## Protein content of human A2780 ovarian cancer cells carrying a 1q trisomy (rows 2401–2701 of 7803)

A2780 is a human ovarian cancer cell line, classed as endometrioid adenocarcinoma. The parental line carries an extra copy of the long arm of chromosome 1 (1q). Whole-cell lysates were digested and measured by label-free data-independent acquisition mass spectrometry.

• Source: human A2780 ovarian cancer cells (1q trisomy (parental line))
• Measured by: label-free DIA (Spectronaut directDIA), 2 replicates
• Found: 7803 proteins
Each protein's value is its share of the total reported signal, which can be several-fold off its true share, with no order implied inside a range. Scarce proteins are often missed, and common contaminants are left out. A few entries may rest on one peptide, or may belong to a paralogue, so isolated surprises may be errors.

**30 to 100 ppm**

| Gene name | Description |
| --- | --- |
| AARS2 | Alanine--tRNA ligase, mitochondrial |
| ABCF3 | ATP-binding cassette sub-family F member 3 |
| ABHD14B | Putative protein-lysine deacylase ABHD14B |
| ABRAXAS2 | BRISC complex subunit Abraxas 2 |
| ACOT9 | Acyl-coenzyme A thioesterase 9, mitochondrial |
| ACP2 | Lysosomal acid phosphatase |
| ADGB | Androglobin |
| AGPS | Alkyldihydroxyacetonephosphate synthase, peroxisomal |
| AK6 | Adenylate kinase isoenzyme 6 |
| ALG5 | Dolichyl-phosphate beta-glucosyltransferase |
| ANKRD17 | Ankyrin repeat domain-containing protein 17 |
| APOO | MICOS complex subunit MIC26 |
| ARFGAP1 | ADP-ribosylation factor GTPase-activating protein 1 |
| ARL8A | ADP-ribosylation factor-like protein 8A |
| ASPH | Aspartyl/asparaginyl beta-hydroxylase |
| ATP6V0A1 | V-type proton ATPase 116 kDa subunit a 1 |
| AURKAIP1 | Small ribosomal subunit protein mS38 |
| BCAS2 | Pre-mRNA-splicing factor SPF27 |
| BIRC6 | Dual E2 ubiquitin-conjugating enzyme/E3 ubiquitin-protein ligase BIRC6 |
| BPNT2 | Golgi-resident adenosine 3',5'-bisphosphate 3'-phosphatase |
| BRD4 | Bromodomain-containing protein 4 |
| BROX | BRO1 domain-containing protein BROX |
| BTAF1 | TATA-binding protein-associated factor 172 |
| BUD31 | Protein BUD31 homolog |
| C12orf57 | Protein C10 |
| C3 | Complement C3 |
| CARHSP1 | Calcium-regulated heat-stable protein 1 |
| CARS2 | Probable cysteine--tRNA ligase, mitochondrial |
| CD248 | Endosialin |
| CDC42BPA | Serine/threonine-protein kinase MRCK alpha |
| CHAF1A | Chromatin assembly factor 1 subunit A |
| CHD8 | Chromodomain-helicase-DNA-binding protein 8 |
| CHMP1B | Charged multivesicular body protein 1b |
| CHMP2A | Charged multivesicular body protein 2a |
| CHMP4A | Charged multivesicular body protein 4a |
| CHP1 | Calcineurin B homologous protein 1 |
| CIAO2B | Cytosolic iron-sulfur assembly component 2B |
| CLPP | ATP-dependent Clp protease proteolytic subunit, mitochondrial |
| CMC1 | COX assembly mitochondrial protein homolog |
| CNIH4 | Protein cornichon homolog 4 |
| CNOT10 | CCR4-NOT transcription complex subunit 10 |
| CPT2 | Carnitine O-palmitoyltransferase 2, mitochondrial |
| CREG1 | Protein CREG1 |
| CRNKL1 | Crooked neck-like protein 1 |
| CSNK2A2 | Casein kinase II subunit alpha' |
| CTPS2 | CTP synthase 2 |
| CUL5 | Cullin-5 |
| CWC15 | Spliceosome-associated protein CWC15 homolog |
| CWC27 | Spliceosome-associated protein CWC27 homolog |
| CZIB | CXXC motif containing zinc binding protein |
| DCAF7 | DDB1- and CUL4-associated factor 7 |
| DCTD | Deoxycytidylate deaminase |
| DCTN3 | Dynactin subunit 3 |
| DDAH2 | Putative hydrolase DDAH2 |
| DDRGK1 | DDRGK domain-containing protein 1 |
| DECR1 | 2,4-dienoyl-CoA reductase [(3E)-enoyl-CoA-producing], mitochondrial |
| DENR | Density-regulated protein |
| DERL2 | Derlin-2 |
| DNPEP | Aspartyl aminopeptidase |
| DPY30 | Protein dpy-30 homolog |
| ECD | Protein ecdysoneless homolog |
| EHBP1L1 | EH domain-binding protein 1-like protein 1 |
| EIF2B2 | Translation initiation factor eIF2B subunit beta |
| EIF2D | Eukaryotic translation initiation factor 2D |
| EMB | Embigin |
| EMC2 | ER membrane protein complex subunit 2 |
| EMC4 | ER membrane protein complex subunit 4 |
| EMC6 | ER membrane protein complex subunit 6 |
| EML2 | Echinoderm microtubule-associated protein-like 2 |
| FABP3 | Fatty acid-binding protein, heart |
| FADS1 | Acyl-CoA (8-3)-desaturase |
| FAM120A | Constitutive coactivator of PPAR-gamma-like protein 1 |
| FAM98A | Protein FAM98A |
| FASTKD2 | FAST kinase domain-containing protein 2, mitochondrial |
| FDFT1 | Squalene synthase |
| FLII | Protein flightless-1 homolog |
| FLNC | Filamin-C |
| FLOT2 | Flotillin-2 |
| FOXK1 | Forkhead box protein K1 |
| FOXK2 | Forkhead box protein K2 |
| FTO | Alpha-ketoglutarate-dependent dioxygenase FTO |
| GDPGP1 | GDP-D-glucose phosphorylase 1 |
| GINS2 | DNA replication complex GINS protein PSF2 |
| GLMN | Glomulin |
| GNA13 | Guanine nucleotide-binding protein subunit alpha-13 |
| GNB1 | Guanine nucleotide-binding protein G(I)/G(S)/G(T) subunit beta-1 |
| GNL3L | Guanine nucleotide-binding protein-like 3-like protein |
| GOLT1B | Vesicle transport protein GOT1B |
| GPN1 | GPN-loop GTPase 1 |
| GPRC5A | Retinoic acid-induced protein 3 |
| GSK3A | Glycogen synthase kinase-3 alpha |
| GTF3C3 | General transcription factor 3C polypeptide 3 |
| GTPBP1 | GTP-binding protein 1 |
| HBS1L | HBS1-like protein |
| HELLS | Lymphoid-specific helicase |
| HEXIM1 | Protein HEXIM1 |
| HIGD2A | HIG1 domain family member 2A, mitochondrial |
| HIKESHI | Protein Hikeshi |
| HNRNPH2 | Heterogeneous nuclear ribonucleoprotein H2 |
| HSPB1 | Heat shock protein beta-1 |
| ILKAP | Integrin-linked kinase-associated serine/threonine phosphatase 2C |
| IRGQ | Immunity-related GTPase family Q protein |
| ISG20L2 | Interferon-stimulated 20 kDa exonuclease-like 2 |
| ITGA5 | Integrin alpha-5 |
| KPNA1 | Importin subunit alpha-5 |
| KPNA5 | Importin subunit alpha-6 |
| KYAT3 | Kynurenine--oxoglutarate transaminase 3 |
| L2HGDH | L-2-hydroxyglutarate dehydrogenase, mitochondrial |
| LAGE3 | EKC/KEOPS complex subunit LAGE3 |
| LAMB2 | Laminin subunit beta-2 |
| LAMC1 | Laminin subunit gamma-1 |
| LEO1 | RNA polymerase-associated protein LEO1 |
| LIG1 | DNA ligase 1 |
| LNPEP | Leucyl-cystinyl aminopeptidase |
| LPCAT3 | Lysophospholipid acyltransferase 5 |
| LZTFL1 | Leucine zipper transcription factor-like protein 1 |
| MACF1 | Microtubule-actin cross-linking factor 1, isoforms 1/2/3/4/5 |
| MAIP1 | m-AAA protease-interacting protein 1, mitochondrial |
| MAP2K2 | Dual specificity mitogen-activated protein kinase kinase 2 |
| MAP2K4 | Dual specificity mitogen-activated protein kinase kinase 4 |
| MAP2K6 | Dual specificity mitogen-activated protein kinase kinase 6 |
| MAPK14 | Mitogen-activated protein kinase 14 |
| MCRIP1 | Mapk-regulated corepressor-interacting protein 1 |
| MDK | Midkine |
| MEA1 | Male-enhanced antigen 1 |
| METAP2 | Methionine aminopeptidase 2 |
| METTL16 | RNA N(6)-adenosine-methyltransferase METTL16 |
| MFAP1 | Microfibrillar-associated protein 1 |
| MGAT2 | Alpha-1,6-mannosyl-glycoprotein 2-beta-N-acetylglucosaminyltransferase |
| MGST3 | Glutathione S-transferase 3, mitochondrial |
| MMTAG2 | Multiple myeloma tumor-associated protein 2 |
| MPZL1 | Myelin protein zero-like protein 1 |
| MRM3 | rRNA methyltransferase 3, mitochondrial |
| MRPL3 | Large ribosomal subunit protein uL3m |
| MRPL40 | Large ribosomal subunit protein mL40 |
| MRPL51 | Large ribosomal subunit protein mL51 |
| MRPL53 | Large ribosomal subunit protein mL53 |
| MRPL55 | Large ribosomal subunit protein mL55 |
| MRPS11 | Small ribosomal subunit protein uS11m |
| MRPS15 | Small ribosomal subunit protein uS15m |
| MRPS31 | Small ribosomal subunit protein mS31 |
| MT-ND4 | NADH-ubiquinone oxidoreductase chain 4 |
| MTCH1 | Mitochondrial carrier homolog 1 |
| MTFR2 | Mitochondrial fission regulator 2 |
| MTX2 | Metaxin-2 |
| MYH11 | Myosin-11 |
| NBEA | Neurobeachin |
| NCK1 | SH2/SH3 adapter protein NCK1 |
| NDRG3 | Protein NDRG3 |
| NDUFA12 | NADH dehydrogenase [ubiquinone] 1 alpha subcomplex subunit 12 |
| NECAP1 | Adaptin ear-binding coat-associated protein 1 |
| NELFCD | Negative elongation factor C/D |
| NEU1 | Sialidase-1 |
| NFS1 | Cysteine desulfurase |
| NKRF | NF-kappa-B-repressing factor |
| NMD3 | 60S ribosomal export protein NMD3 |
| NME3 | Nucleoside diphosphate kinase 3 |
| NT5DC2 | 5'-nucleotidase domain-containing protein 2 |
| NUCB1 | Nucleobindin-1 |
| NUP62 | Nuclear pore glycoprotein p62 |
| OGFOD1 | Prolyl 3-hydroxylase OGFOD1 |
| OGFR | Opioid growth factor receptor |
| OSBPL8 | Oxysterol-binding protein-related protein 8 |
| OSGEP | tRNA N6-adenosine threonylcarbamoyltransferase |
| PAWR | PRKC apoptosis WT1 regulator protein |
| PDXP | Chronophin |
| PFKP | ATP-dependent 6-phosphofructokinase, platelet type |
| PIN1 | Peptidyl-prolyl cis-trans isomerase NIMA-interacting 1 |
| PIP5K1A | Phosphatidylinositol 4-phosphate 5-kinase type-1 alpha |
| PLCG1 | 1-phosphatidylinositol 4,5-bisphosphate phosphodiesterase gamma-1 |
| PLK1 | Serine/threonine-protein kinase PLK1 |
| PLOD3 | Multifunctional procollagen lysine hydroxylase and glycosyltransferase LH3 |
| PLP2 | Proteolipid protein 2 |
| PM20D2 | Xaa-Arg dipeptidase |
| POLD2 | DNA polymerase delta subunit 2 |
| POLR2H | DNA-directed RNA polymerases I, II, and III subunit RPABC3 |
| POLR3F | DNA-directed RNA polymerase III subunit RPC6 |
| POP1 | Ribonucleases P/MRP protein subunit POP1 |
| PPP1R18 | Phostensin |
| PPP1R8 | Nuclear inhibitor of protein phosphatase 1 |
| PPP2R2A | Serine/threonine-protein phosphatase 2A 55 kDa regulatory subunit B alpha isoform |
| PPP4R3A | Serine/threonine-protein phosphatase 4 regulatory subunit 3A |
| PPP6C | Serine/threonine-protein phosphatase 6 catalytic subunit |
| PRCC | Proline-rich protein PRCC |
| PREB | Guanine nucleotide-exchange factor SEC12 |
| PRIM1 | DNA primase small subunit |
| PRKD2 | Serine/threonine-protein kinase D2 |
| PRKRA | Interferon-inducible double-stranded RNA-dependent protein kinase activator A |
| PRMT3 | Protein arginine N-methyltransferase 3 |
| PRP4K | Serine/threonine-protein kinase PRP4 homolog |
| PRRC1 | Protein PRRC1 |
| PRXL2A | Peroxiredoxin-like 2A |
| PSME3IP1 | PSME3-interacting protein |
| PTK2 | Focal adhesion kinase 1 |
| PTRH2 | Peptidyl-tRNA hydrolase 2, mitochondrial |
| PUM1 | Pumilio homolog 1 |
| PURA | Transcriptional activator protein Pur-alpha |
| PUS1 | Pseudouridylate synthase 1 homolog |
| QDPR | Dihydropteridine reductase |
| QSOX2 | Sulfhydryl oxidase 2 |
| RAB23 | Ras-related protein Rab-23 |
| RAB35 | Ras-related protein Rab-35 |
| RAB5C | Ras-related protein Rab-5C |
| RAB6A | Ras-related protein Rab-6A |
| RALA | Ras-related protein Ral-A |
| RALB | Ras-related protein Ral-B |
| RAVER1 | Ribonucleoprotein PTB-binding 1 |
| RBBP5 | Retinoblastoma-binding protein 5 |
| RBBP7 | Histone-binding protein RBBP7 |
| RBM28 | RNA-binding protein 28 |
| RBM34 | RNA-binding protein 34 |
| RBM42 | RNA-binding protein 42 |
| RBMS3 | RNA-binding motif, single-stranded-interacting protein 3 |
| RETREG3 | Reticulophagy regulator 3 |
| RFC1 | Replication factor C subunit 1 |
| RHOG | Rho-related GTP-binding protein RhoG |
| RNASEH2C | Ribonuclease H2 subunit C |
| RNF114 | E3 ubiquitin-protein ligase RNF114 |
| RNF40 | E3 ubiquitin-protein ligase BRE1B |
| RNMT | mRNA cap guanine-N(7) methyltransferase |
| ROCK2 | Rho-associated protein kinase 2 |
| ROMO1 | Reactive oxygen species modulator 1 |
| RPAP3 | RNA polymerase II-associated protein 3 |
| RTN3 | Reticulon-3 |
| S100A10 | Protein S100-A10 |
| SALL4 | Sal-like protein 4 |
| SCARB1 | Scavenger receptor class B member 1 |
| SCML2 | Sex comb on midleg-like protein 2 |
| SCRN1 | Secernin-1 |
| SDAD1 | Protein SDA1 homolog |
| SEC16A | Protein transport protein Sec16A |
| SERF2 | Small EDRK-rich factor 2 |
| SETD3 | Actin-histidine N-methyltransferase |
| SF3A2 | Splicing factor 3A subunit 2 |
| SH3GLB1 | Endophilin-B1 |
| SLC39A10 | Zinc transporter ZIP10 |
| SLC4A1AP | Kanadaptin |
| SLC4A2 | Anion exchange protein 2 |
| SLK | STE20-like serine/threonine-protein kinase |
| SMARCAD1 | SWI/SNF-related matrix-associated actin-dependent regulator of chromatin subfamily A containing DEAD/H box 1 |
| SMIM20 | Small integral membrane protein 20 |
| SNRPF | Small nuclear ribonucleoprotein F |
| SNX17 | Sorting nexin-17 |
| SNX4 | Sorting nexin-4 |
| SNX6 | Sorting nexin-6 |
| SNX8 | Sorting nexin-8 |
| SPARC | SPARC |
| SPATS2 | Spermatogenesis-associated serine-rich protein 2 |
| SPEN | Msx2-interacting protein |
| SPR | Sepiapterin reductase |
| SRGAP2 | SLIT-ROBO Rho GTPase-activating protein 2 |
| SRSF4 | Serine/arginine-rich splicing factor 4 |
| SSR3 | Translocon-associated protein subunit gamma |
| STAM | Signal transducing adapter molecule 1 |
| STAT1 | Signal transducer and activator of transcription 1-alpha/beta |
| STRIP1 | Striatin-interacting protein 1 |
| STUB1 | E3 ubiquitin-protein ligase CHIP |
| TCEAL4 | Transcription elongation factor A protein-like 4 |
| TDRD3 | Tudor domain-containing protein 3 |
| THYN1 | Thymocyte nuclear protein 1 |
| TIMM10 | Mitochondrial import inner membrane translocase subunit Tim10 |
| TLE4 | Transducin-like enhancer protein 4 |
| TMEM192 | Transmembrane protein 192 |
| TNKS1BP1 | 182 kDa tankyrase-1-binding protein |
| TOR1A | Torsin-1A |
| TP53BP1 | TP53-binding protein 1 |
| TP53RK | EKC/KEOPS complex subunit TP53RK |
| TRAPPC4 | Trafficking protein particle complex subunit 4 |
| TRIP10 | Cdc42-interacting protein 4 |
| TRNT1 | CCA tRNA nucleotidyltransferase 1, mitochondrial |
| TSEN15 | tRNA-splicing endonuclease subunit Sen15 |
| TSSC4 | U5 small nuclear ribonucleoprotein TSSC4 |
| TUT7 | Terminal uridylyltransferase 7 |
| UAP1L1 | UDP-N-acetylhexosamine pyrophosphorylase-like protein 1 |
| UBE2A | Ubiquitin-conjugating enzyme E2 A |
| UBE2G1 | Ubiquitin-conjugating enzyme E2 G1 |
| UBE2S | Ubiquitin-conjugating enzyme E2 S |
| UBXN4 | UBX domain-containing protein 4 |
| UBXN7 | UBX domain-containing protein 7 |
| UCHL3 | Ubiquitin carboxyl-terminal hydrolase isozyme L3 |
| UFC1 | Ubiquitin-fold modifier-conjugating enzyme 1 |
| UFL1 | E3 UFM1-protein ligase 1 |
| USP24 | Ubiquitin carboxyl-terminal hydrolase 24 |
| VAMP2 | Vesicle-associated membrane protein 2 |
| VASP | Vasodilator-stimulated phosphoprotein |
| VIRMA | Protein virilizer homolog |
| VKORC1 | Vitamin K epoxide reductase complex subunit 1 |
| VPS18 | Vacuolar protein sorting-associated protein 18 homolog |
| VWA8 | von Willebrand factor A domain-containing protein 8 |
| WASL | Actin nucleation-promoting factor WASL |
| WDR46 | WD repeat-containing protein 46 |
| WDR5 | WD repeat-containing protein 5 |
| WIPF2 | WAS/WASL-interacting protein family member 2 |
| XPO4 | Exportin-4 |
| YAP1 | Transcriptional coactivator YAP1 |
| YIPF4 | Protein YIPF4 |
| YLPM1 | YLP motif-containing protein 1 |
| YRDC | Threonylcarbamoyl-AMP synthase |
| YTHDC1 | YTH domain-containing protein 1 |
| YTHDC2 | 3'-5' RNA helicase YTHDC2 |
| ZMYM2 | Zinc finger MYM-type protein 2 |